## Small COPII coat GTPase SAR1B (SAR1B), Arabidopsis thaliana

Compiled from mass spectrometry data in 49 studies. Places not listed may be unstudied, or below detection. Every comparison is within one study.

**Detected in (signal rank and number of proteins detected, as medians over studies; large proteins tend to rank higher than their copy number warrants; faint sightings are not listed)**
seed — rank 860 of 4600 (2 studies, 670 to 1000)
leaf epidermis (Arabidopsis thaliana with Fusarium graminearum) — rank 980 of 3600 (1 study)
seedling (Arabidopsis thaliana with Actinacidiphila cocklensis) — rank 800 of 2400 (1 study)
seedling (Arabidopsis thaliana with Actinacidiphila bryophytorum) — rank 800 of 2400 (1 study)
leaf — rank 910 of 3000 (8 studies, middle half 600 to 1200)
leaf epidermis — rank 1100 of 3700 (1 study)
seedling — rank 1200 of 3800 (13 studies, middle half 640 to 1400)
cultured cells — rank 1500 of 4700 (2 studies, 97 to 2800)
whole plant — rank 1500 of 4900 (3 studies, 640 to 2400)
shoot — rank 1500 of 4100 (4 studies, 450 to 3000)
cell suspension culture — rank 1600 of 4800 (1 study)
root — rank 1700 of 4800 (7 studies, 410 to 4700)
rosette — rank 1600 of 3800 (3 studies, 870 to 1700)
mature pollen — rank 1800 of 3700 (1 study)

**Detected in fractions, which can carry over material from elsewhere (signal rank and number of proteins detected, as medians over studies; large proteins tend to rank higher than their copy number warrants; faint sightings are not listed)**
cultured cells, clathrin-coated vesicles — rank 280 of 3400 (1 study)
inflorescence, nuclei-enriched extract — rank 480 of 3200 (1 study)
root, plasma membrane — rank 620 of 4800 (1 study)
chloroplasts — rank 770 of 3700 (1 study)
shoot, thylakoids — rank 730 of 2600 (1 study)
cell suspension culture, soluble fraction — rank 1400 of 6000 (1 study)

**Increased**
pNHP2 line vs wild type [leaves of 28-day-old Arabidopsis thaliana plants]: 1.6x (n=3)
snap33-1 mutant vs wild type [12-day-old Arabidopsis thaliana seedlings]: 8.4x (n=3)
carbon starvation vs control with carbon, in atg5 knockout [Arabidopsis thaliana plants]: 4x (n=4)
carbon starvation vs control with carbon, in atg7 knockout [Arabidopsis thaliana plants]: 1.6x (n=4)

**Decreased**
72 h white light vs 0 h (etiolated) [whole seedlings of Arabidopsis thaliana Col-0 grown 3 days in the dark]: 1.9x (n=3)
96 h white light vs 0 h (etiolated) [whole seedlings of Arabidopsis thaliana Col-0 grown 3 days in the dark]: 1.9x (n=3)
lincomycin vs untreated, in Col-0 [6-day-old Arabidopsis thaliana Col-0 seedlings]: 4.9x (n=3)
carbon starvation vs control with carbon [Arabidopsis thaliana Col-0 plants]: 2.3x (n=4)

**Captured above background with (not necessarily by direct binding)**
SWP73B-YFP pull-down vs YFP-only control [anti-GFP pull-downs from three-week-old Arabidopsis thaliana plants]: 3.7x (n=6)